Neurospora crassa NCU01820 – Exportin-1

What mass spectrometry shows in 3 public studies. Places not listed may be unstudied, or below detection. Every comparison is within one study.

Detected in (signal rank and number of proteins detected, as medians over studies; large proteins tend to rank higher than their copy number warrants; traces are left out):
mycelium | #190 of 3600 (1 study)
conidia | #220 of 3600 (1 study)
cultured cells | #390 of 3200 (2 studies, 270 to 510)